Neuraminic acid

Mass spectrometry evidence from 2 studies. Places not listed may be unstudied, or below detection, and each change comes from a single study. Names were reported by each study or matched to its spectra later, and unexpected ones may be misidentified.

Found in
- red blood cells (Homo sapiens) — 1 study
- red blood cells (Homo sapiens with Babesia divergens) — 1 study
- feces (Mus musculus) — 1 study

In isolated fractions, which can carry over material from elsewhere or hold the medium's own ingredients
- erythrocyte culture medium, culture medium (Homo sapiens) — 1 study
- erythrocyte culture medium, culture medium (Homo sapiens with Babesia divergens) — 1 study

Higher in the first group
- high-cellulose purified diet with 8% inulin vs low-fiber purified diet, both with anti-PD-1, in feces of female C57BL/6J mice bearing subcutaneous tumors: 1.8-fold (n=6)